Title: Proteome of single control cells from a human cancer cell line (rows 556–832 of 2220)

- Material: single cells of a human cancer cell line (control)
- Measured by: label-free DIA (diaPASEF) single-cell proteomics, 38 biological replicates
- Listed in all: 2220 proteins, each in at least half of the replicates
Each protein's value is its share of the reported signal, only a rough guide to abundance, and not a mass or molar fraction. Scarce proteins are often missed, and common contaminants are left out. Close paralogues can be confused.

556. LSM4, U6 snRNA-associated Sm-like protein LSm4; 0.031%, seen in 36 of 38
557. JPT2, Jupiter microtubule associated homolog 2; 0.031%, seen in 37 of 38
558. SLK, STE20-like serine/threonine-protein kinase; 0.031%, seen in 37 of 38
559. CCDC124, Coiled-coil domain-containing protein 124; 0.031%
560. SNX4, Sorting nexin-4; 0.031%, seen in 22 of 38
561. ILKAP, Integrin-linked kinase-associated serine/threonine phosphatase 2C; 0.031%
562. SNX2, Sorting nexin-2; 0.031%
563. ELAVL1, ELAV-like protein 1; 0.031%
564. TIMM13, Mitochondrial import inner membrane translocase subunit Tim13; 0.031%
565. COX5B, Cytochrome c oxidase subunit 5B, mitochondrial; 0.031%
566. H2AC20/H2AC18, Histone H2A type 2-C; 0.031%, seen in 36 of 38
567. SF3B1, Splicing factor 3B subunit 1; 0.031%
568. CSDE1, Cold shock domain-containing protein E1; 0.03%
569. RRM1, Ribonucleoside-diphosphate reductase large subunit; 0.03%
570. HSD17B10, 3-hydroxyacyl-CoA dehydrogenase type-2; 0.03%
571. EHD4, EH domain-containing protein 4; 0.03%
572. SH3GLB2, Endophilin-B2; 0.03%, seen in 37 of 38
573. FMR1, Fragile X messenger ribonucleoprotein 1; 0.03%, seen in 34 of 38
574. THRAP3, Thyroid hormone receptor-associated protein 3; 0.03%
575. PARK7, Parkinson disease protein 7; 0.03%
576. TRA2B, Transformer-2 protein homolog beta; 0.03%
577. FXR1, RNA-binding protein FXR1; 0.03%
578. CHMP4B, Charged multivesicular body protein 4b; 0.03%, seen in 37 of 38
579. MAPRE3, Microtubule-associated protein RP/EB family member 3; 0.03%, seen in 34 of 38
580. FASN, Fatty acid synthase; 0.03%
581. CAP1, Adenylyl cyclase-associated protein 1; 0.03%
582. ASNS, Asparagine synthetase [glutamine-hydrolyzing]; 0.03%
583. LRRC59, Leucine-rich repeat-containing protein 59; 0.03%
584. SF3B3, Splicing factor 3B subunit 3; 0.03%
585. PPA1, Inorganic pyrophosphatase; 0.03%
586. CTSD, Cathepsin D; 0.029%
587. DDOST, Dolichyl-diphosphooligosaccharide--protein glycosyltransferase 48 kDa subunit; 0.029%
588. ANP32B, Acidic leucine-rich nuclear phosphoprotein 32 family member B; 0.029%
589. ECPAS, Proteasome adapter and scaffold protein ECM29; 0.029%
590. ELOB, Elongin-B; 0.029%, seen in 37 of 38
591. PAFAH1B1, Platelet-activating factor acetylhydrolase IB subunit beta; 0.029%
592. PCNP, PEST proteolytic signal-containing nuclear protein; 0.029%
593. PRKAG1, 5'-AMP-activated protein kinase subunit gamma-1; 0.029%
594. COTL1, Coactosin-like protein; 0.029%, seen in 37 of 38
595. PGRMC1, Membrane-associated progesterone receptor component 1; 0.029%
596. U2AF2, Splicing factor U2AF 65 kDa subunit; 0.029%
597. MACF1, Microtubule-actin cross-linking factor 1, isoforms 1/2/3/4/5; 0.029%, seen in 35 of 38
598. SNX3, Sorting nexin-3; 0.029%, seen in 37 of 38
599. CARS1, Cysteine--tRNA ligase, cytoplasmic; 0.029%, seen in 37 of 38
600. GTPBP4, GTP-binding protein 4; 0.029%
601. CSNK2A1, Casein kinase II subunit alpha; 0.029%
602. ATP5MG, ATP synthase F(0) complex subunit g, mitochondrial; 0.029%, seen in 36 of 38
603. TSG101, Tumor susceptibility gene 101 protein; 0.029%, seen in 37 of 38
604. PSMD2, 26S proteasome non-ATPase regulatory subunit 2; 0.029%
605. VDAC1, Non-selective voltage-gated ion channel VDAC1; 0.028%
606. EIF2A, Eukaryotic translation initiation factor 2A; 0.028%
607. EXOSC4, Exosome complex component RRP41; 0.028%
608. RBM12, RNA-binding protein 12; 0.028%
609. CAPZB, F-actin-capping protein subunit beta; 0.028%
610. TOMM34, Mitochondrial import receptor subunit TOM34; 0.028%
611. VPS4B, Vacuolar protein sorting-associated protein 4B; 0.028%
612. VRK1, Serine/threonine-protein kinase VRK1; 0.028%
613. TES, Testin; 0.028%
614. SARS1, Serine--tRNA ligase, cytoplasmic; 0.028%
615. TRAP1, Heat shock protein 75 kDa, mitochondrial; 0.028%
616. DTYMK, Thymidylate kinase; 0.028%
617. MTAP, S-methyl-5'-thioadenosine phosphorylase; 0.028%
618. SEPTIN7, Septin-7; 0.028%
619. PSMB4, Proteasome subunit beta type-4; 0.028%
620. DRG1, Developmentally-regulated GTP-binding protein 1; 0.028%
621. LRRC47, Leucine-rich repeat-containing protein 47; 0.028%
622. KLC2, Kinesin light chain 2; 0.028%, seen in 37 of 38
623. NMT1, Glycylpeptide N-tetradecanoyltransferase 1; 0.028%
624. PRKAA1, 5'-AMP-activated protein kinase catalytic subunit alpha-1; 0.028%
625. NEDD4, E3 ubiquitin-protein ligase NEDD4; 0.028%
626. FKBP1A, Peptidyl-prolyl cis-trans isomerase FKBP1A; 0.028%, seen in 30 of 38
627. PFKM, ATP-dependent 6-phosphofructokinase, muscle type; 0.028%
628. DCUN1D5, DCN1-like protein 5; 0.028%, seen in 37 of 38
629. SH3GLB1, Endophilin-B1; 0.028%
630. LSM12, Protein LSM12; 0.028%
631. DHX9, ATP-dependent RNA helicase A; 0.028%
632. PDLIM1, PDZ and LIM domain protein 1; 0.027%, seen in 32 of 38
633. TUBG1, Tubulin gamma-1 chain; 0.027%
634. USP14, Ubiquitin carboxyl-terminal hydrolase 14; 0.027%
635. DIS3, Exosome complex exonuclease RRP44; 0.027%
636. ATP5F1C, ATP synthase F(1) complex subunit gamma, mitochondrial; 0.027%
637. NPLOC4, Nuclear protein localization protein 4 homolog; 0.027%
638. SF1, Splicing factor 1; 0.027%
639. SRP54, Signal recognition particle subunit SRP54; 0.027%
640. ATP5F1D, ATP synthase F(1) complex subunit delta, mitochondrial; 0.027%
641. RTRAF, RNA transcription, translation and transport factor protein; 0.027%
642. CYFIP1, Cytoplasmic FMR1-interacting protein 1; 0.027%
643. ARFIP1, Arfaptin-1; 0.027%
644. COPZ1, Coatomer subunit zeta-1; 0.027%
645. TPM3, Tropomyosin alpha-3 chain; 0.027%
646. SNX6, Sorting nexin-6; 0.027%
647. PFDN2, Prefoldin subunit 2; 0.027%
648. PSMC4, 26S proteasome regulatory subunit 6B; 0.027%
649. SUGP2, SURP and G-patch domain-containing protein 2; 0.027%, seen in 32 of 38
650. LIG1, DNA ligase 1; 0.027%
651. TBCA, Tubulin-specific chaperone A; 0.027%
652. UAP1L1, UDP-N-acetylhexosamine pyrophosphorylase-like protein 1; 0.027%, seen in 34 of 38
653. RBBP4, Histone-binding protein RBBP4; 0.027%
654. EPS8L2, Epidermal growth factor receptor kinase substrate 8-like protein 2; 0.027%, seen in 35 of 38
655. RPL14, Large ribosomal subunit protein eL14; 0.026%
656. FKBP3, Peptidyl-prolyl cis-trans isomerase FKBP3; 0.026%
657. RPN1, Dolichyl-diphosphooligosaccharide--protein glycosyltransferase subunit 1; 0.026%
658. SEPTIN6, Septin-6; 0.026%, seen in 35 of 38
659. SNX9, Sorting nexin-9; 0.026%, seen in 37 of 38
660. CDV3, Protein CDV3 homolog; 0.026%
661. NUDT21, Cleavage and polyadenylation specificity factor subunit 5; 0.026%
662. RAD23B, UV excision repair protein RAD23 homolog B; 0.026%
663. PNO1, RNA-binding protein PNO1; 0.026%, seen in 32 of 38
664. RPL36A, Large ribosomal subunit protein eL42; 0.026%
665. CSNK2B, Casein kinase II subunit beta; 0.026%
666. MSH2, DNA mismatch repair protein Msh2; 0.026%, seen in 36 of 38
667. RANGAP1, Ran GTPase-activating protein 1; 0.026%
668. RAB14, Ras-related protein Rab-14; 0.026%
669. CALU, Calumenin; 0.026%, seen in 37 of 38
670. CDK2, Cyclin-dependent kinase 2; 0.026%
671. NQO1, NAD(P)H dehydrogenase [quinone] 1; 0.026%, seen in 36 of 38
672. YBX1, Y-box-binding protein 1; 0.026%, seen in 34 of 38
673. GLUL, Glutamine synthetase; 0.026%, seen in 35 of 38
674. LUC7L, Putative RNA-binding protein Luc7-like 1; 0.026%
675. RFC4, Replication factor C subunit 4; 0.026%
676. SAR1A, Small COPII coat GTPase SAR1A; 0.026%
677. SF3B6, Splicing factor 3B subunit 6; 0.026%
678. P4HB, Protein disulfide-isomerase; 0.025%
679. GOT2, Aspartate aminotransferase, mitochondrial; 0.025%
680. ACTN4, Alpha-actinin-4; 0.025%
681. NUCKS1, Nuclear ubiquitous casein and cyclin-dependent kinase substrate 1; 0.025%, seen in 34 of 38
682. MCTS1, Malignant T-cell-amplified sequence 1; 0.025%, seen in 34 of 38
683. FARSB, Phenylalanine--tRNA ligase beta subunit; 0.025%
684. ACTR1B, Beta-centractin; 0.025%, seen in 37 of 38
685. DHX38, Pre-mRNA-splicing factor ATP-dependent RNA helicase PRP16; 0.025%, seen in 37 of 38
686. LCP1, Plastin-2; 0.025%
687. SSR1, Translocon-associated protein subunit alpha; 0.025%
688. SRSF4, Serine/arginine-rich splicing factor 4; 0.025%
689. SNX1, Sorting nexin-1; 0.025%
690. YTHDF3, YTH domain-containing family protein 3; 0.025%
691. SEPTIN2, Septin-2; 0.025%
692. UBTF, Nucleolar transcription factor 1; 0.025%, seen in 35 of 38
693. NOP56, Nucleolar protein 56; 0.025%
694. PPME1, Protein phosphatase methylesterase 1; 0.025%
695. UBLCP1, Ubiquitin-like domain-containing CTD phosphatase 1; 0.025%
696. TUBB3, Tubulin beta-3 chain; 0.025%
697. AP1M1, AP-1 complex subunit mu-1; 0.025%, seen in 36 of 38
698. LANCL1, Glutathione S-transferase LANCL1; 0.025%, seen in 29 of 38
699. VTA1, Vacuolar protein sorting-associated protein VTA1 homolog; 0.025%, seen in 36 of 38
700. MAP4, Microtubule-associated protein 4; 0.024%
701. BSG, Basigin; 0.024%, seen in 36 of 38
702. HSPA4, Heat shock 70 kDa protein 4; 0.024%
703. PNP, Purine nucleoside phosphorylase; 0.024%
704. RFC5, Replication factor C subunit 5; 0.024%
705. SORD, Sorbitol dehydrogenase; 0.024%
706. BTF3L4, Transcription factor BTF3 homolog 4; 0.024%, seen in 37 of 38
707. AP2M1, AP-2 complex subunit mu; 0.024%, seen in 36 of 38
708. CRABP2, Cellular retinoic acid-binding protein 2; 0.024%, seen in 36 of 38
709. ATP5ME, ATP synthase F(0) complex subunit e, mitochondrial; 0.024%
710. FSCN1, Fascin; 0.024%
711. NSUN2, RNA cytosine C(5)-methyltransferase NSUN2; 0.024%, seen in 37 of 38
712. STRAP, Serine-threonine kinase receptor-associated protein; 0.024%, seen in 37 of 38
713. ITGB1, Integrin beta-1; 0.024%, seen in 37 of 38
714. ARF4, ADP-ribosylation factor 4; 0.024%
715. PSAT1, Phosphoserine aminotransferase; 0.024%
716. SRI, Sorcin; 0.024%
717. RPS6KA3, Ribosomal protein S6 kinase alpha-3; 0.024%
718. TXNDC5, Thioredoxin domain-containing protein 5; 0.024%
719. TYMS, Thymidylate synthase; 0.024%, seen in 37 of 38
720. IDH1, Isocitrate dehydrogenase [NADP] cytoplasmic; 0.024%
721. DDX23, Probable ATP-dependent RNA helicase DDX23; 0.024%
722. SRRT, Serrate RNA effector molecule homolog; 0.024%
723. COPG2, Coatomer subunit gamma-2; 0.024%
724. SF3A3, Splicing factor 3A subunit 3; 0.024%
725. DUT, Deoxyuridine 5'-triphosphate nucleotidohydrolase, mitochondrial; 0.024%, seen in 36 of 38
726. RRP9, U3 small nucleolar RNA-interacting protein 2; 0.024%, seen in 37 of 38
727. DNAJC7, DnaJ homolog subfamily C member 7; 0.023%, seen in 37 of 38
728. PPIH, Peptidyl-prolyl cis-trans isomerase H; 0.023%, seen in 37 of 38
729. PDIA6, Protein disulfide-isomerase A6; 0.023%
730. PARP1, Poly [ADP-ribose] polymerase 1; 0.023%
731. RSU1, Ras suppressor protein 1; 0.023%
732. PGAM1, Phosphoglycerate mutase 1; 0.023%
733. TALDO1, Transaldolase; 0.023%
734. PKP1, Plakophilin-1; 0.023%, seen in 28 of 38
735. RAB35, Ras-related protein Rab-35; 0.023%, seen in 36 of 38
736. SRP14, Signal recognition particle 14 kDa protein; 0.023%
737. TRIR, Telomerase RNA component interacting RNase; 0.023%, seen in 37 of 38
738. HADHB, Trifunctional enzyme subunit beta, mitochondrial; 0.023%
739. NSF, Vesicle-fusing ATPase; 0.023%
740. PHF5A, PHD finger-like domain-containing protein 5A; 0.023%, seen in 32 of 38
741. EFHD2, EF-hand domain-containing protein D2; 0.023%
742. NUP93, Nuclear pore complex protein Nup93; 0.023%
743. PSPC1, Paraspeckle component 1; 0.022%
744. TRIP6, Thyroid receptor-interacting protein 6; 0.022%
745. BAG2, BAG family molecular chaperone regulator 2; 0.022%
746. ERH, Enhancer of rudimentary homolog; 0.022%, seen in 36 of 38
747. TIA1, Cytotoxic granule associated RNA binding protein TIA1; 0.022%, seen in 36 of 38
748. PSMD9, 26S proteasome non-ATPase regulatory subunit 9; 0.022%, seen in 36 of 38
749. IGF2BP2, Insulin-like growth factor 2 mRNA-binding protein 2; 0.022%
750. BANF1, Barrier-to-autointegration factor; 0.022%, seen in 37 of 38
751. LSM8, U6 snRNA-associated Sm-like protein LSm8; 0.022%, seen in 35 of 38
752. NOLC1, Nucleolar and coiled-body phosphoprotein 1; 0.022%
753. ALDH1B1, Aldehyde dehydrogenase X, mitochondrial; 0.022%, seen in 37 of 38
754. U2AF1, Splicing factor U2AF 35 kDa subunit; 0.022%
755. PPAT, Amidophosphoribosyltransferase; 0.022%, seen in 37 of 38
756. AKR1B15, Aldo-keto reductase family 1 member B15; 0.022%, seen in 33 of 38
757. GRSF1, G-rich sequence factor 1; 0.022%, seen in 37 of 38
758. YWHAH, 14-3-3 protein eta; 0.022%
759. PSMD6, 26S proteasome non-ATPase regulatory subunit 6; 0.022%
760. HADHA, Trifunctional enzyme subunit alpha, mitochondrial; 0.022%
761. ADRM1, Proteasomal ubiquitin receptor ADRM1; 0.022%
762. MAD2L1, Mitotic spindle assembly checkpoint protein MAD2A; 0.022%, seen in 36 of 38
763. ARPC5L, Actin-related protein 2/3 complex subunit 5-like protein; 0.022%, seen in 37 of 38
764. ATP5PB, ATP synthase peripheral stalk subunit b, mitochondrial; 0.022%
765. SMNDC1, Survival of motor neuron-related-splicing factor 30; 0.021%, seen in 37 of 38
766. HNRNPA0, Heterogeneous nuclear ribonucleoprotein A0; 0.021%
767. SFN, 14-3-3 protein sigma; 0.021%
768. SMC2, Structural maintenance of chromosomes protein 2; 0.021%
769. CHMP1A, Charged multivesicular body protein 1a; 0.021%, seen in 36 of 38
770. CKAP5, Cytoskeleton-associated protein 5; 0.021%
771. GTF2F2, General transcription factor IIF subunit 2; 0.021%
772. PDLIM5, PDZ and LIM domain protein 5; 0.021%
773. PRDX5, Peroxiredoxin-5, mitochondrial; 0.021%
774. CALR, Calreticulin; 0.021%
775. NCAPD2, Condensin complex subunit 1; 0.021%
776. TXLNA, Alpha-taxilin; 0.021%
777. NUP210, Nuclear pore membrane glycoprotein 210; 0.021%, seen in 30 of 38
778. S100A13, Protein S100-A13; 0.021%
779. HMGN1, Non-histone chromosomal protein HMG-14; 0.021%
780. FAM120A, Constitutive coactivator of PPAR-gamma-like protein 1; 0.021%
781. SEC31A, Protein transport protein Sec31A; 0.021%, seen in 34 of 38
782. GNL3, Guanine nucleotide-binding protein-like 3; 0.021%, seen in 37 of 38
783. PPP1CB, Serine/threonine-protein phosphatase PP1-beta catalytic subunit; 0.021%
784. SSB, Lupus La protein; 0.021%
785. RPL18A, Large ribosomal subunit protein eL20; 0.021%, seen in 36 of 38
786. HDLBP, Vigilin; 0.021%
787. FLII, Protein flightless-1 homolog; 0.021%
788. TOP1, DNA topoisomerase 1; 0.021%
789. DBN1, Drebrin; 0.021%
790. RPS21, Small ribosomal subunit protein eS21; 0.021%, seen in 37 of 38
791. USP7, Ubiquitin carboxyl-terminal hydrolase 7; 0.02%
792. GLS, Glutaminase kidney isoform, mitochondrial; 0.02%, seen in 35 of 38
793. STT3A, Dolichyl-diphosphooligosaccharide--protein glycosyltransferase subunit STT3A; 0.02%
794. G3BP2, Ras GTPase-activating protein-binding protein 2; 0.02%
795. EIF3M, Eukaryotic translation initiation factor 3 subunit M; 0.02%
796. GLUD1, Glutamate dehydrogenase 1, mitochondrial; 0.02%
797. NUP205, Nuclear pore complex protein Nup205; 0.02%, seen in 33 of 38
798. DYNC1LI2, Cytoplasmic dynein 1 light intermediate chain 2; 0.02%, seen in 37 of 38
799. PRDX3, Thioredoxin-dependent peroxide reductase, mitochondrial; 0.02%
800. PDCD5, Programmed cell death protein 5; 0.02%
801. EDC4, Enhancer of mRNA-decapping protein 4; 0.02%
802. G6PD, Glucose-6-phosphate 1-dehydrogenase; 0.02%
803. GLRX3, Glutaredoxin-3; 0.02%
804. CRMP1, Dihydropyrimidinase-related protein 1; 0.02%, seen in 36 of 38
805. DRAP1, Dr1-associated corepressor; 0.02%, seen in 37 of 38
806. PRPF8, Pre-mRNA-processing-splicing factor 8; 0.02%
807. RHOA, Transforming protein RhoA; 0.02%, seen in 37 of 38
808. SCYL1, N-terminal kinase-like protein; 0.02%, seen in 36 of 38
809. DNAJC2, DnaJ homolog subfamily C member 2; 0.02%
810. EXOSC2, Exosome complex component RRP4; 0.02%
811. EPB41L2, Band 4.1-like protein 2; 0.02%, seen in 37 of 38
812. SNRNP200, U5 small nuclear ribonucleoprotein 200 kDa helicase; 0.02%
813. DYNC1LI1, Cytoplasmic dynein 1 light intermediate chain 1; 0.02%
814. ABCF3, ATP-binding cassette sub-family F member 3; 0.02%, seen in 37 of 38
815. MCM7, DNA replication licensing factor MCM7; 0.02%
816. SUPT5H, Transcription elongation factor SPT5; 0.02%, seen in 37 of 38
817. ACTR1A, Alpha-centractin; 0.02%
818. SRP9, Signal recognition particle 9 kDa protein; 0.02%, seen in 27 of 38
819. UBL4A, Ubiquitin-like protein 4A; 0.02%, seen in 37 of 38
820. SEPTIN9, Septin-9; 0.02%
821. NAMPT, Nicotinamide phosphoribosyltransferase; 0.02%
822. HK2, Hexokinase-2; 0.02%, seen in 37 of 38
823. CAT, Catalase; 0.02%, seen in 37 of 38
824. NAT10, RNA cytidine acetyltransferase; 0.02%
825. DNMT1, DNA (cytosine-5)-methyltransferase 1; 0.02%
826. ANKRD17, Ankyrin repeat domain-containing protein 17; 0.02%, seen in 35 of 38
827. GLRX, Glutaredoxin-1; 0.02%, seen in 37 of 38
828. RAB2A, Ras-related protein Rab-2A; 0.02%
829. PGAM5, Serine/threonine-protein phosphatase PGAM5, mitochondrial; 0.02%
830. TCOF1, Treacle protein; 0.02%, seen in 37 of 38
831. MRRF, Ribosome-recycling factor, mitochondrial; 0.02%, seen in 36 of 38
832. SMAP1, Stromal membrane-associated protein 1; 0.02%, seen in 34 of 38